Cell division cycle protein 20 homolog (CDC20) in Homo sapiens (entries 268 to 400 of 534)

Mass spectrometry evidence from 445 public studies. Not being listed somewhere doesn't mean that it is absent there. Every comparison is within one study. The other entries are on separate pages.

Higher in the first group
• iPSC 201B7 vs parental dermal fibroblasts [human induced pluripotent stem cells 201B7 vs human dermal fibroblasts HDF1388 in culture]: 22-fold (n=3)
• passage 0 vs day 17 of differentiation [human induced pluripotent stem cells differentiated into keratinocytes in culture]: 1.6-fold (n=5)
• chronic BRAF-inhibitor resistant vs parental, both DMSO-treated [human K029A melanoma cells]: 1.3-fold (n=3)
• pitavastatin plus GGPP vs pitavastatin alone, in BRAF-inhibitor resistant cells [human K029A melanoma cells]: 3-fold (n=3)
• G2 phase vs G1 phase [human K562 cells separated by centrifugal elutriation]: 2.2-fold (n=3)
• CDS2 knockout vs control sgRNA [human K562 leukemia cells]: 1.7-fold (n=4)
• squamous cell carcinoma vs adenocarcinoma [early-stage non-small cell lung cancer tumours]: 1.7-fold (n=32)
• large cell carcinoma vs adenocarcinoma [early-stage non-small cell lung cancer tumours]: 1.9-fold (n=22)
• large cell neuroendocrine carcinoma vs adenocarcinoma [early-stage non-small cell lung cancer tumours]: 2.9-fold (n=10)
• TR-57 (150 nM, 48 h) vs DMSO vehicle [human MDA-MB-231 triple-negative breast cancer cells]: 2.1-fold (n=11)
• talazoparib (50 nM, 48 h) vs DMSO [human MEL202 uveal melanoma cells with SF3B1 R625G mutation]: 1.8-fold (n=3)
• PC3 prostate cancer cells vs benign RWPE-1 cells, both in MEM [human PC3 prostate cancer cells vs human RWPE-1 benign prostate epithelial cells]: 1.9-fold (n=3)
• JNJ-64619178 plus indisulam (96 h) vs DMSO [human PSN1 pancreatic cancer cells]: 1.7-fold (n=8)
• doxycycline-induced EWSR1-FLI1 knockdown vs untreated [human SK-ES-1 Ewing sarcoma cells with doxycycline-inducible EWSR1-FLI1 shRNA]: 2.5-fold (n=3)
• VZV infection (48 h) vs uninfected [human SK-N-BE2 neuroblastoma cells]: 1.7-fold (n=12)
• VZV infection (22 h) vs uninfected [human SK-N-BE2 neuroblastoma cells]: 1.8-fold (n=4)
• VZV infection (30 h) vs uninfected [human SK-N-BE2 neuroblastoma cells]: 2.7-fold (n=4)
• 10 µM ALGERNON (72 h) vs untreated [human U251 glioblastoma cells]: 2.2-fold (n=3)
• DYRK1A knockdown (doxycycline 72 h) vs same cells without doxycycline [human U251 glioblastoma cells carrying doxycycline-inducible shRNA]: 2.1-fold (n=3)
• temozolomide for 21 days vs untreated [human U251 glioblastoma cells under continuous temozolomide treatment]: 1.7-fold (n=5)

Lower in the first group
• 6 Gy irradiation (48 h) vs untreated, in PBRM1 knockout cells [human 1BR3-hTERT immortalized fibroblasts]: 4-fold (n=2)
• vemurafenib (24 h) vs untreated [human A375 melanoma cells]: 2.6-fold (n=3)
• gefitinib (24 h) vs untreated, both with control siRNA [human A431 epidermoid carcinoma cells]: 1.5-fold (n=3)
• gefitinib (48 h) vs untreated, both with control siRNA [human A431 epidermoid carcinoma cells]: 2.2-fold (n=3)
• gefitinib (48 h) vs untreated, both with BCL6 siRNA [human A431 epidermoid carcinoma cells]: 1.4-fold (n=3)
• PR8 wild-type influenza A virus infection vs mock [human A549 cells]: 1.5-fold (n=6)
• SARS-CoV-2 infection (24 h) vs uninfected [human A549-ACE2 cells]: 1.3-fold (n=2)
• doxycycline-induced EWSR1-FLI1 knockdown vs untreated [human A673 Ewing sarcoma cells with doxycycline-inducible EWSR1-FLI1 shRNA]: 1.9-fold (n=3)
• SARS-CoV-2 infection (24 h) vs mock [human Calu-3 cells]: 1.7-fold (n=3)
• 3 µM Compound X (18 h) vs DMSO vehicle [primary human intrahepatic cholangiocytes grown in culture]: 2.7-fold (n=3)
• differentiated cells vs stem cells [differentiated epithelial cells of human colon organoids grown in vitro vs stem cells of human colon organoids grown in vitro]: 2-fold (n=3)
• cortical organoids (IDMA medium) vs undifferentiated iPSCs [10-week cortical organoids differentiated from human induced pluripotent stem cells vs human induced pluripotent stem cells (UCLiOO017-A-1 line)]: quantified only in iPSC (n=3)
• p53 and p62 double knockdown vs control shRNA [cultured human cancer cells carrying mutant p53 R273H]: 1.7-fold (n=2)
• covalent PIN1 inhibitor CL41 vs DMSO [cultured human cells]: 1.4-fold (n=2)
• covalent PIN1 inhibitor CL71 vs DMSO [cultured human cells]: 1.4-fold (n=2)
• Torin vs DMSO [cultured human cells (FamC set)]: 1.9-fold (n=4)
• Torin vs DMSO [cultured human cells (FamB set)]: 1.7-fold (n=4)
• Torin plus CK2 inhibitor vs Torin alone [cultured human cells (FamB set)]: 1.4-fold (n=4)
• FBL knockdown vs scrambled control, 96 h [cultured human cells]: 1.5-fold (n=3)
• 14 days of differentiation (PBS) vs undifferentiated [human neural stem cells differentiated in culture for 14 days vs human neural stem cells in culture]: 2.4-fold (n=3)
• GC7 vs untreated [human DU145 prostate cancer cells]: 1.8-fold (n=3)
• embryoid bodies vs iPSCs [embryoid bodies differentiated from human hi12 iPSCs vs human hi12 induced pluripotent stem cells]: 1.8-fold (n=3)
• embryoid body differentiation vs undifferentiated stem cells [embryoid bodies differentiated from human H9 embryonic stem cells vs human H9 embryonic stem cells]: 1.8-fold (n=3)
• embryoid body differentiation vs undifferentiated stem cells [embryoid bodies differentiated from human HS980 embryonic stem cells vs human HS980 embryonic stem cells]: 2.2-fold (n=3)
• doxycycline-induced EWSR1-ERG knockdown vs untreated [human EW-3 Ewing sarcoma cells with doxycycline-inducible EWSR1-ERG shRNA]: 3.5-fold (n=3)
• 5 µM DDI199 (48 h) vs untreated [patient-derived GNS166 glioma stem cells]: 4.8-fold (n=3)
• 5 µM FRB44 vs untreated [patient-derived GNS166 glioma stem cells cultured as adherent neural stem cell cultures]: 6.2-fold (n=4)
• gefitinib-resistant HCC827/GR vs parental HCC827 [human HCC827 lung adenocarcinoma cells]: 4.6-fold (n=3)
• TGFB1 (10 ng/mL, 48 h) vs untreated [human HCCLM3 hepatocellular carcinoma cells]: 1.8-fold (n=3)
• auxin-induced UPF1 depletion (12 h) vs DMSO [human HCT116 cells with auxin-inducible degron-tagged UPF1]: 1.6-fold (n=3)
• auxin-induced UPF1 depletion (15 h) vs DMSO [human HCT116 cells with auxin-inducible degron-tagged UPF1]: 1.6-fold (n=5)
• auxin-induced UPF1 depletion (18 h) vs DMSO [human HCT116 cells with auxin-inducible degron-tagged UPF1]: 1.6-fold (n=5)
• BI03058451 (1 µM, 24 h) vs DMSO [human HEK293 cells]: 2.5-fold (n=3)
• cycloheximide (100 µg/ml, 24 h) vs DMSO [human HEK293 cells]: 2.9-fold (n=3)
• CC-885 (1 µM, 24 h) vs DMSO [human HEK293 cells]: 2.7-fold (n=3)
• DMAC1 knockout vs wild type [human HEK293T cells]: 2.6-fold (n=3)
• acetaminophen plus interleukin-6 vs interleukin-6 alone [human HepG2 hepatoma cells]: 1.7-fold (n=3)
• diclofenac plus interleukin-6 vs interleukin-6 alone [human HepG2 hepatoma cells]: 2.2-fold (n=3)
• acetaminophen vs DMSO vehicle [human HepG2 hepatoma cells]: 1.9-fold (n=3)
• diclofenac vs DMSO vehicle [human HepG2 hepatoma cells]: 2.1-fold (n=3)
• MVA infection (8 h) vs mock-infected [human HFFF-TERT telomerase-immortalised foreskin fibroblasts]: 2.8-fold (n=2)
• MVA infection (12 h) vs mock-infected [human HFFF-TERT telomerase-immortalised foreskin fibroblasts]: 3.3-fold (n=2)
• MVA infection (18 h) vs mock-infected [human HFFF-TERT telomerase-immortalised foreskin fibroblasts]: 5.2-fold (n=2)
• MVA infection with cytosine arabinoside (18 h) vs mock-infected [human HFFF-TERT telomerase-immortalised foreskin fibroblasts]: 5.4-fold (n=2)
• HK83 Δtle5 Δglh vs wild-type HK83, both with A. actinomycetemcomitans JP2 [immortalized human gingival keratinocyte HGEK-16 cells]: 3.1-fold (n=6)
• Torin2 (24 h) vs DMSO [human HMC3 microglial cells]: 1.5-fold (n=3)
• CD44 siRNA knockdown vs control [human Hs578T breast cancer cells]: 2-fold (n=3)
• miR-940 overexpression vs control pre-miR transfection [human HT-1080 fibrosarcoma cells]: quantified only in control miR (n=4)
• RSL3 vs vehicle (DMSO) [human HT-1080 fibrosarcoma cells]: 1.5-fold (n=3)
• PHD2 and GSTP1 double knockout vs control [human HT29 colorectal cancer cells]: 3-fold (n=3)
• 10 mM FAC with copper vs untreated [human Huh7 hepatoma cells]: 1.8-fold (n=4)
• 10 mM FAC with copper vs 10 mM FAC alone [human Huh7 hepatoma cells]: 1.7-fold (n=4)
• Zika virus infection vs mock, in empty-vector control cells [human Huh7.5 hepatoma cells transduced with lentivirus]: quantified only in control mock (n=4)
• replicative senescent vs proliferative [NP-40-insoluble fraction of human IMR90 lung fibroblasts]: 2.3-fold (n=4)
• replicative senescent vs proliferative, both ATP-supplemented [NP-40-insoluble fraction of human IMR90 lung fibroblasts]: 2.8-fold (n=4)
• replicative senescent vs proliferative [total lysate of human IMR90 lung fibroblasts]: 2.5-fold (n=4)
• Inflachromene (5 days) vs untreated [proliferative early-passage human IMR90 lung fibroblasts]: quantified only in untreated (n=3)
• DMAG-17 (3 days) vs untreated [proliferative early-passage human IMR90 lung fibroblasts]: 9-fold (n=3)
• serum starvation (0.01% FBS, 1 day) vs complete medium [proliferative early-passage human IMR90 lung fibroblasts]: 8.3-fold (n=3)
• replicative senescence vs proliferative cells [human IMR90 lung fibroblasts]: 2.8-fold (n=4)
• replicative senescence vs proliferative [human IMR90 lung fibroblasts]: 1.8-fold (n=4)
• replicative senescence vs proliferative, both treated with 8 uM Bortezomib for 4 h [human IMR90 lung fibroblasts]: 1.7-fold (n=4)
• induced hepatocytes vs iPSCs, both control [induced hepatocytes differentiated from human iPSCs in culture vs human induced pluripotent stem cells]: quantified only in iPSC control (n=5)
• Ngn2-induced neurons (18 days) vs hiPSCs [human hiPSC-derived Ngn2-induced neurons vs human hiPSCs]: 6.5-fold (n=2)
• differentiation time point 10 vs time point 1 [human iPSC-derived NGN2-induced glutamatergic neurons]: 4.4-fold (n=2)
• day 2 vs day 0 of neuronal differentiation [H9 human embryonic stem cells differentiating into induced neurons by NGN2 induction]: 2.2-fold (n=2)
• day 4 vs day 0 of neuronal differentiation [H9 human embryonic stem cells differentiating into induced neurons by NGN2 induction]: 3.8-fold (n=2)
• day 6 vs day 0 of neuronal differentiation [H9 human embryonic stem cells differentiating into induced neurons by NGN2 induction]: 3.8-fold (n=2)
• day 8 vs day 0 of neuronal differentiation [H9 human embryonic stem cells differentiating into induced neurons by NGN2 induction]: 5.9-fold (n=2); this study has 2 more such comparisons
• 9 days of differentiation vs undifferentiated iPSCs [human iPSC-derived NGN2-induced glial-free excitatory neurons (igNeurons) differentiated from iPSCs]: quantified only in iPSC day 0 (n=3)
• day 40 neurons vs undifferentiated iPSCs [human iPSC-derived NGN2-induced glial-free excitatory neurons (igNeurons) differentiated from iPSCs]: quantified only in iPSC day 0 (n=3)
• day 7 of neuronal induction vs undifferentiated iPSCs [human iPSC-derived cells carrying doxycycline-inducible NGN2, cultured feeder-free]: quantified only in iPSC (n=3)
• day 14 of neuronal induction vs undifferentiated iPSCs [human iPSC-derived cells carrying doxycycline-inducible NGN2, cultured feeder-free]: quantified only in iPSC (n=3)
• day 17 of differentiation vs day 0 [human induced pluripotent stem cells differentiated into keratinocytes in culture]: 7-fold (n=5)
• day 3 of neuronal differentiation vs undifferentiated iPSCs [human KOLF2.1J iPSCs differentiated into neurons in culture]: 3.7-fold (n=5)
• day 7 of neuronal differentiation vs undifferentiated iPSCs [human KOLF2.1J iPSCs differentiated into neurons in culture]: quantified only in day 0 (n=5)
• day 10 of neuronal differentiation vs undifferentiated iPSCs [human KOLF2.1J iPSCs differentiated into neurons in culture]: quantified only in day 0 (n=5)
• day 14 of neuronal differentiation vs undifferentiated iPSCs [human KOLF2.1J iPSCs differentiated into neurons in culture]: quantified only in day 0 (n=5); this study has 2 more such comparisons
• day 3 vs day 0 of doxycycline-induced NGN3 differentiation [human NGN3-inducible iPSC-derived neurons (NGN3m line) differentiated in culture]: 1.7-fold (n=3)
• day 5 vs day 0 of doxycycline-induced NGN3 differentiation [human NGN3-inducible iPSC-derived neurons (NGN3m line) differentiated in culture]: quantified only in Day 0 (n=3)
• day 5 vs day 3 of doxycycline-induced NGN3 differentiation [human NGN3-inducible iPSC-derived neurons (NGN3m line) differentiated in culture]: quantified only in Day 3 (n=3)
• day 4 of differentiation vs day 0 iPSCs [human Ff-I01 iPSCs differentiated into hepatocyte-like cells in 2D culture]: 3.8-fold (n=2)
• day 7 of differentiation vs day 0 iPSCs [human Ff-I01 iPSCs differentiated into hepatocyte-like cells in 2D culture]: 4.2-fold (n=3)
• day 9 of differentiation vs day 0 iPSCs [human Ff-I01 iPSCs differentiated into hepatocyte-like cells in 2D culture]: 3.7-fold (n=3)
• day 11 of differentiation vs day 0 iPSCs [human Ff-I01 iPSCs differentiated into hepatocyte-like cells in 2D culture]: 6.5-fold (n=3); this study has 3 more such comparisons
• apical-out suspension culture vs Matrigel culture, both in differentiation medium for 6 days [human jejunal enteroids derived from adult stem cells]: quantified only in Matrigel enteroids (n=4)
• pitavastatin (24 h) vs DMSO, in BRAF-inhibitor resistant cells [human K029A melanoma cells]: 2.9-fold (n=3)
• pitavastatin (24 h) vs DMSO, in LacZ-expressing cells [chronically BRAF-inhibitor adapted human K029A melanoma cells]: 2.1-fold (n=3)
• imatinib vs untreated in K562 [human K562 chronic myeloid leukemia cells and their imatinib-resistant derivative ImR]: 1.4-fold (n=4)
• differentiation day 1 (24 h) vs proliferating myoblasts (day -1) [immortalized human KM155C25 skeletal muscle satellite cells]: 3.9-fold (n=3)
• differentiation day 2 (48 h) vs proliferating myoblasts (day -1) [immortalized human KM155C25 skeletal muscle satellite cells]: 5.4-fold (n=3)
• differentiation day 3 (72 h) vs proliferating myoblasts (day -1) [immortalized human KM155C25 skeletal muscle satellite cells]: 4.9-fold (n=3)
• differentiation day 4 (96 h) vs proliferating myoblasts (day -1) [immortalized human KM155C25 skeletal muscle satellite cells]: 4.9-fold (n=3)
• 10 nM R1881 vs ethanol vehicle [human LNCaP cells grown in charcoal-stripped serum medium]: quantified only in vehicle (n=3)
• compound T (48 h) vs DMSO [human LNCaP cells]: quantified only in LNCaP DMSO (n=3)
• day 15 of differentiation vs day 0, wild type [human LUHMES cells differentiated towards neurons in culture]: quantified only in WT day 0 (n=3)
• long-term estrogen deprivation vs parental regular medium [human MCF7 breast cancer cells]: 1.7-fold (n=3)
• IFNγ (250 U/ml, 48 h) vs untreated [human MD55A3 melanoma cells]: 8.8-fold (n=2)
• CD44 siRNA knockdown vs control [human MDA-MB-231 breast cancer cells]: 2.1-fold (n=3)
• palbociclib (7 days) vs DMSO, in serum-containing medium [human MDA-MB-231 breast cancer cells]: 5.6-fold (n=2)
• palbociclib (7 days) vs DMSO, serum-free medium for the last 24 h [human MDA-MB-231 breast cancer cells]: 3.9-fold (n=3)
• radioresistant vs parental (radiosensitive) [human MDA-MB-231 triple-negative breast cancer cells]: 1.9-fold (n=3)
• JPH203 vs untreated [human MIA PaCa-2 pancreatic cancer cells]: 2.5-fold (n=3)
• palbociclib (24 h) vs DMSO [human MM.1S multiple myeloma cells]: 3.1-fold (n=2)
• YKL-06-102 (24 h) vs DMSO [human MM.1S multiple myeloma cells]: 2.3-fold (n=2)
• E14 (1 µM, 18 h) vs DMSO [human MM.1S multiple myeloma cells]: 2.6-fold (n=4)
• PMA (96 h) vs untreated [human MO3.13 oligodendroglial cell line]: 2.4-fold (n=3)
• PMA vs untreated [human MO3.13 oligodendroglial cell line]: 1.9-fold (n=3)
• IFN-γ (24 h) vs no IFN-γ, both with negative control siRNA [human NCI-H1944 lung adenocarcinoma cells]: 1.6-fold (n=3)
• IFN-γ (48 h) vs no IFN-γ, both with negative control siRNA [human NCI-H1944 lung adenocarcinoma cells]: 2.3-fold (n=3)
• IFN-γ (24 h) vs no IFN-γ, both with PTP4A1 siRNA [human NCI-H1944 lung adenocarcinoma cells]: 1.9-fold (n=3)
• IFN-γ (48 h) vs no IFN-γ, both with PTP4A1 siRNA [human NCI-H1944 lung adenocarcinoma cells]: 3-fold (n=3)
• doxycycline-induced CDS2 knockout vs DMSO vehicle [human OMM2.5 uveal melanoma cells expressing Cas9 with a doxycycline-inducible CDS2 sgRNA]: 4.4-fold (n=3)